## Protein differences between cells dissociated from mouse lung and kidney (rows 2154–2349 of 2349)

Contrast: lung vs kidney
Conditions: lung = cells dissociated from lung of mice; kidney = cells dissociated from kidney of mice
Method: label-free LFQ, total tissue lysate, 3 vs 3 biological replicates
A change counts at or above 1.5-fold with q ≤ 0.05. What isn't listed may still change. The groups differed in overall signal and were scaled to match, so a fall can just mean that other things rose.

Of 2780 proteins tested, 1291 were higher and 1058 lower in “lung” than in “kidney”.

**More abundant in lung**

| Gene | Description | Factor | Replicates agreeing |
| --- | --- | --- | --- |
| Psmd9 | 26S proteasome non-ATPase regulatory subunit 9 | 1.9× | 3/3 |
| Twf1 | Twinfilin-1 | 1.8× | 3/3 |
| Nif3l1 | NIF3-like protein 1 | 1.8× | 3/3 |
| Atp1b3 | Sodium/potassium-transporting ATPase subunit beta-3 | 1.8× | 3/3 |
| Pdp1 | [Pyruvate dehydrogenase [acetyl-transferring]]-phosphatase 1, mitochondrial | 1.8× | 3/3 |
| Anp32a | Acidic leucine-rich nuclear phosphoprotein 32 family member A | 1.8× | 3/3 |
| Rpl13a | Large ribosomal subunit protein uL13 | 1.8× | 3/3 |
| Yipf6 | Protein YIPF6 | 1.8× | 3/3 |
| Slco2a1 | Solute carrier organic anion transporter family member 2A1 | 1.8× | 3/3 |
| Ncl | Nucleolin | 1.8× | 3/3 |
| Gmfb | Glia maturation factor beta | 1.8× | 3/3 |
| Sec31a | Protein transport protein Sec31A | 1.8× | 3/3 |
| Calr | Calreticulin | 1.8× | 3/3 |
| Snx2 | Sorting nexin-2 | 1.8× | 3/3 |
| Ttll12 | Tubulin--tyrosine ligase-like protein 12 | 1.8× | 3/3 |
| Pdcd6 | Programmed cell death protein 6 | 1.8× | 3/3 |
| Eef2 | Elongation factor 2 | 1.8× | 3/3 |
| Arl8a | ADP-ribosylation factor-like protein 8A | 1.8× | 3/3 |
| M6pr | Cation-dependent mannose-6-phosphate receptor | 1.8× | 3/3 |
| Hnrnpu | Heterogeneous nuclear ribonucleoprotein U | 1.8× | 3/3 |
| Lamtor3 | Ragulator complex protein LAMTOR3 | 1.8× | 3/3 |
| Galnt2 | Polypeptide N-acetylgalactosaminyltransferase 2 | 1.8× | 3/3 |
| Lamtor2 | Ragulator complex protein LAMTOR2 | 1.8× | 3/3 |
| Rpl38 | Large ribosomal subunit protein eL38 | 1.8× | 3/3 |
| Surf4 | Surfeit locus protein 4 | 1.8× | 3/3 |
| Cct3 | T-complex protein 1 subunit gamma | 1.7× | 3/3 |
| FAM120A | Constitutive coactivator of PPAR-gamma-like protein 1 | 1.7× | 3/3 |
| Tubb2a/Tubb2b | Tubulin beta-2A chain | 1.7× | 3/3 |
| Sec61a1/Sec61a2 | Protein transport protein Sec61 subunit alpha isoform 1 | 1.7× | 3/3 |
| Pigt | GPI-anchor transamidase component PIGT | 1.7× | 3/3 |
| Ywhae | 14-3-3 protein epsilon | 1.7× | 3/3 |
| Pfkl | ATP-dependent 6-phosphofructokinase, liver type | 1.7× | 3/3 |
| Arcn1 | Coatomer subunit delta | 1.7× | 3/3 |
| Rtcb | RNA-splicing ligase RtcB homolog | 1.7× | 3/3 |
| Epb41 | Protein 4.1 | 1.7× | 3/3 |
| Hyou1 | Hypoxia up-regulated protein 1 | 1.7× | 3/3 |
| Emc2 | ER membrane protein complex subunit 2 | 1.7× | 3/3 |
| Rpl18a | Large ribosomal subunit protein eL20 | 1.7× | 3/3 |
| Ccdc47 | PAT complex subunit CCDC47 | 1.7× | 3/3 |
| Cnpy2 | Protein canopy homolog 2 | 1.7× | 3/3 |
| Gdi2 | Rab GDP dissociation inhibitor beta | 1.7× | 3/3 |
| Syncrip | Heterogeneous nuclear ribonucleoprotein Q | 1.7× | 3/3 |
| Atp2b1 | Plasma membrane calcium-transporting ATPase 1 | 1.7× | 3/3 |
| Scamp2 | Secretory carrier-associated membrane protein 2 | 1.7× | 3/3 |
| Ap3b1 | AP-3 complex subunit beta-1 | 1.7× | 3/3 |
| Rps3 | Small ribosomal subunit protein uS3 | 1.6× | 3/3 |
| Nagk | N-acetyl-D-glucosamine kinase | 1.6× | 3/3 |
| Uchl3 | Ubiquitin carboxyl-terminal hydrolase isozyme L3 | 1.6× | 3/3 |
| Psmd12 | 26S proteasome non-ATPase regulatory subunit 12 | 1.6× | 3/3 |
| Ilf3 | Interleukin enhancer-binding factor 3 | 1.6× | 3/3 |
| Apool | MICOS complex subunit Mic27 | 1.6× | 3/3 |
| Tor1b | Torsin-1B | 1.6× | 3/3 |
| Rpl3 | Large ribosomal subunit protein uL3 | 1.6× | 3/3 |
| Gna11 | Guanine nucleotide-binding protein subunit alpha-11 | 1.6× | 3/3 |
| Hspa5 | Endoplasmic reticulum chaperone BiP | 1.6× | 3/3 |
| Eif3m | Eukaryotic translation initiation factor 3 subunit M | 1.6× | 3/3 |
| Vps29 | Vacuolar protein sorting-associated protein 29 | 1.6× | 3/3 |
| Copa | Coatomer subunit alpha | 1.6× | 3/3 |
| Ctsa | Lysosomal protective protein | 1.6× | 3/3 |
| Rap1a | Ras-related protein Rap-1A | 1.6× | 3/3 |
| Ap1g1 | AP-1 complex subunit gamma-1 | 1.6× | 3/3 |
| Ddx39b | Spliceosome RNA helicase Ddx39b | 1.6× | 3/3 |
| Rpl37a | Large ribosomal subunit protein eL43 | 1.6× | 3/3 |
| Hsd17b11 | Estradiol 17-beta-dehydrogenase 11 | 1.6× | 3/3 |
| Ddi2 | Protein DDI1 homolog 2 | 1.6× | 3/3 |
| Eif4a1 | Eukaryotic initiation factor 4A-I | 1.6× | 3/3 |
| Psmd6 | 26S proteasome non-ATPase regulatory subunit 6 | 1.6× | 3/3 |
| Nars1 | Asparagine--tRNA ligase, cytoplasmic | 1.6× | 3/3 |
| Selenof | Selenoprotein F | 1.6× | 3/3 |
| Golga5 | Golgin subfamily A member 5 | 1.6× | 3/3 |
| Commd9 | COMM domain-containing protein 9 | 1.6× | 3/3 |
| Rras2 | Ras-related protein R-Ras2 | 1.6× | 3/3 |
| Slc44a1 | Choline transporter-like protein 1 | 1.6× | 3/3 |
| Rnaset2b/Rnaset2a | Ribonuclease T2-B | 1.5× | 3/3 |
| Fasn | Fatty acid synthase | 1.5× | 3/3 |
| Otub1 | Ubiquitin thioesterase OTUB1 | 1.5× | 3/3 |
| Acsl5 | Long-chain-fatty-acid--CoA ligase 5 | 1.5× | 3/3 |
| Tpt1 | Translationally-controlled tumor protein | 1.5× | 3/3 |
| Ap2m1 | AP-2 complex subunit mu | 1.5× | 3/3 |
| Cd82 | CD82 antigen | 1.5× | 3/3 |
| Rpl10/Rpl10l | Large ribosomal subunit protein uL16 | 1.5× | 3/3 |
| Lman2 | Vesicular integral-membrane protein VIP36 | 1.5× | 3/3 |
| Psmb2 | Proteasome subunit beta type-2 | 1.5× | 3/3 |
| Galns | N-acetylgalactosamine-6-sulfatase | 1.5× | 3/3 |
| Ppia | Peptidyl-prolyl cis-trans isomerase A | 1.5× | 3/3 |
| Pycr3 | Pyrroline-5-carboxylate reductase 3 | 1.5× | 3/3 |
| Fn3krp | Ketosamine-3-kinase | 1.5× | 3/3 |
| Ahsg | Alpha-2-HS-glycoprotein | 1.5× | 3/3 |
| Rpl12 | Large ribosomal subunit protein uL11 | 1.5× | 3/3 |
| Rpl14 | Large ribosomal subunit protein eL14 | 1.5× | 3/3 |
| Arhgap1 | Rho GTPase-activating protein 1 | 1.5× | 3/3 |
| Ppt2 | Lysosomal thioesterase PPT2 | 1.5× | 3/3 |

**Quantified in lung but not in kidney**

| Symbol | Name | Replicates detected |
| --- | --- | --- |
| Ubqln4 | Ubiquilin-4 | 3/3 |
| Brk1 | Protein BRICK1 | 3/3 |
| Chmp2a | Charged multivesicular body protein 2a | 3/3 |
| Svil | Supervillin | 3/3 |
| Plxdc2 | Plexin domain-containing protein 2 | 3/3 |
| FRRS1 | Ferric-chelate reductase 1 | 3/3 |
| Uchl5 | Ubiquitin carboxyl-terminal hydrolase isozyme L5 | 3/3 |
| Eif3k | Eukaryotic translation initiation factor 3 subunit K | 3/3 |
| Wdr44 | WD repeat-containing protein 44 | 3/3 |
| Lzic | Protein LZIC | 3/3 |
| Ctr9 | RNA polymerase-associated protein CTR9 homolog | 3/3 |
| Ppl | Periplakin | 3/3 |
| Stx11 | Syntaxin-11 | 3/3 |
| Limch1 | LIM and calponin homology domains-containing protein 1 | 3/3 |
| Aldh1a7 | Aldehyde dehydrogenase, cytosolic 1 | 3/3 |
| Ppp1r2 | Protein phosphatase inhibitor 2 | 3/3 |
| Fhod1 | FH1/FH2 domain-containing protein 1 | 3/3 |
| Prkcq | Protein kinase C theta type | 3/3 |
| Rassf2 | Ras association domain-containing protein 2 | 3/3 |
| Siglec5 | Sialic acid-binding Ig-like lectin 5 | 3/3 |
| Cc2d1b | Coiled-coil and C2 domain-containing protein 1B | 3/3 |
| Cbl | E3 ubiquitin-protein ligase CBL | 3/3 |
| Cd22 | B-cell receptor CD22 | 3/3 |
| Rab3d | Ras-related protein Rab-3D | 3/3 |
| Gla | Alpha-galactosidase A | 3/3 |
| Ankrd13a | Ankyrin repeat domain-containing protein 13A | 3/3 |

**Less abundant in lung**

| Symbol | Protein | Factor | Replicates agreeing |
| --- | --- | --- | --- |
| Fgfr1op2 | FGFR1 oncogene partner 2 homolog | 1.9× | 3/3 |
| Mia2 | Melanoma inhibitory activity protein 2 | 1.9× | 3/3 |
| Hint1 | Adenosine 5'-monophosphoramidase HINT1 | 1.9× | 3/3 |
| Kgd4 | Alpha-ketoglutarate dehydrogenase component 4 | 1.9× | 3/3 |
| Mrpl40 | Large ribosomal subunit protein mL40 | 1.9× | 3/3 |
| Atp6v0d1 | V-type proton ATPase subunit d 1 | 1.9× | 3/3 |
| Kars1 | Lysine--tRNA ligase | 1.9× | 3/3 |
| Insr | Insulin receptor | 1.9× | 3/3 |
| Ears2 | Nondiscriminating glutamyl-tRNA synthetase EARS2, mitochondrial | 1.9× | 3/3 |
| Hsd17b10 | 3-hydroxyacyl-CoA dehydrogenase type-2 | 1.9× | 3/3 |
| Smarcc2 | SWI/SNF complex subunit SMARCC2 | 1.9× | 3/3 |
| Mrpl38 | Large ribosomal subunit protein mL38 | 1.9× | 3/3 |
| Nipsnap2 | Protein NipSnap homolog 2 | 1.8× | 3/3 |
| Esd | S-formylglutathione hydrolase | 1.8× | 3/3 |
| Mrps18b | Small ribosomal subunit protein mS40 | 1.8× | 3/3 |
| Chchd1 | Small ribosomal subunit protein mS37 | 1.8× | 3/3 |
| Ndufa11 | NADH dehydrogenase [ubiquinone] 1 alpha subcomplex subunit 11 | 1.8× | 3/3 |
| Ak3 | GTP:AMP phosphotransferase AK3, mitochondrial | 1.8× | 3/3 |
| Pebp1 | Phosphatidylethanolamine-binding protein 1 | 1.8× | 3/3 |
| Pals1 | Protein PALS1 | 1.8× | 3/3 |
| Rab1a | Ras-related protein Rab-1A | 1.8× | 3/3 |
| Gnai1 | Guanine nucleotide-binding protein G(i) subunit alpha-1 | 1.8× | 3/3 |
| Clptm1 | Putative lipid scramblase CLPTM1 | 1.8× | 3/3 |
| Ddx42 | ATP-dependent RNA helicase DDX42 | 1.8× | 3/3 |
| Naxe | NAD(P)H-hydrate epimerase | 1.8× | 3/3 |
| Enpep | Glutamyl aminopeptidase | 1.8× | 3/3 |
| Sod3 | Extracellular superoxide dismutase [Cu-Zn] | 1.8× | 3/3 |
| Mrpl12 | Large ribosomal subunit protein bL12m | 1.8× | 3/3 |
| Rab10 | Ras-related protein Rab-10 | 1.7× | 3/3 |
| Ndufb2 | NADH dehydrogenase [ubiquinone] 1 beta subcomplex subunit 2, mitochondrial | 1.7× | 3/3 |
| Gpx4 | Phospholipid hydroperoxide glutathione peroxidase GPX4 | 1.7× | 3/3 |
| Acot9/Acot10 | Acyl-coenzyme A thioesterase 9, mitochondrial | 1.7× | 3/3 |
| Gbe1 | 1,4-alpha-glucan-branching enzyme | 1.7× | 3/3 |
| Lpcat3 | Lysophospholipid acyltransferase 5 | 1.7× | 3/3 |
| Npepps | Puromycin-sensitive aminopeptidase | 1.7× | 3/3 |
| Cfl2 | Cofilin-2 | 1.7× | 3/3 |
| Slc25a32 | Solute carrier family 25 member 32 | 1.7× | 3/3 |
| Pdk3 | [Pyruvate dehydrogenase (acetyl-transferring)] kinase isozyme 3, mitochondrial | 1.7× | 3/3 |
| Degs1 | Sphingolipid delta(4)-desaturase DES1 | 1.7× | 3/3 |
| Gclc | Glutamate--cysteine ligase catalytic subunit | 1.7× | 3/3 |
| Tmem254 | Transmembrane protein 254 | 1.7× | 3/3 |
| Tm9sf2 | Transmembrane 9 superfamily member 2 | 1.7× | 3/3 |
| Alad | Delta-aminolevulinic acid dehydratase | 1.7× | 3/3 |
| Adprs | ADP-ribosylhydrolase ARH3 | 1.6× | 3/3 |
| Epb41l1 | Band 4.1-like protein 1 | 1.6× | 3/3 |
| Cd81 | CD81 antigen | 1.6× | 3/3 |
| Dhodh | Dihydroorotate dehydrogenase (quinone), mitochondrial | 1.6× | 3/3 |
| Grpel1 | GrpE protein homolog 1, mitochondrial | 1.6× | 3/3 |
| Snx6 | Sorting nexin-6 | 1.6× | 3/3 |
| Apip | Methylthioribulose-1-phosphate dehydratase | 1.6× | 3/3 |
| Emc8 | ER membrane protein complex subunit 8 | 1.6× | 3/3 |
| Dmac2l | ATP synthase subunit s, mitochondrial | 1.6× | 3/3 |
| Stx3 | Syntaxin-3 | 1.6× | 3/3 |
| Qrsl1 | Glutamyl-tRNA(Gln) amidotransferase subunit A, mitochondrial | 1.6× | 3/3 |
| Tomm70 | Mitochondrial import receptor subunit TOM70 | 1.6× | 3/3 |
| Stoml2 | Stomatin-like protein 2, mitochondrial | 1.6× | 3/3 |
| Hmgcs2 | Hydroxymethylglutaryl-CoA synthase, mitochondrial | 1.6× | 3/3 |
| Mpp1 | 55 kDa erythrocyte membrane protein | 1.6× | 3/3 |
| Abcc1 | Multidrug resistance-associated protein 1 | 1.6× | 3/3 |
| Mrpl16 | Large ribosomal subunit protein uL16m | 1.6× | 3/3 |
| Nt5c3a | Cytosolic 5'-nucleotidase 3A | 1.6× | 3/3 |
| Mydgf | Myeloid-derived growth factor | 1.6× | 3/3 |
| Gsr | Glutathione reductase, mitochondrial | 1.6× | 3/3 |
| Bola1 | BolA-like protein 1 | 1.6× | 3/3 |
| Adk | Adenosine kinase | 1.6× | 3/3 |
| Pmpcb | Mitochondrial-processing peptidase subunit beta | 1.6× | 3/3 |
| Macrod1 | ADP-ribose glycohydrolase MACROD1 | 1.6× | 3/3 |
| Sec13 | Protein SEC13 homolog | 1.5× | 3/3 |
| Gpm6a | Neuronal membrane glycoprotein M6-a | 1.5× | 3/3 |
| Tmbim6 | Bax inhibitor 1 | 1.5× | 3/3 |
| Idi1 | Isopentenyl-diphosphate Delta-isomerase 1 | 1.5× | 3/3 |
| Clcc1 | Chloride channel CLIC-like protein 1 | 1.5× | 3/3 |
| Bola3 | BolA-like protein 3 | 1.5× | 3/3 |
| Slc25a35 | Solute carrier family 25 member 35 | 1.5× | 3/3 |
| Rab2a | Ras-related protein Rab-2A | 1.5× | 3/3 |
| Coa3 | Cytochrome c oxidase assembly factor 3 homolog, mitochondrial | 1.5× | 3/3 |
| Slc16a10 | Monocarboxylate transporter 10 | 1.5× | 3/3 |
| Abhd16a | Phosphatidylserine lipase ABHD16A | 1.5× | 3/3 |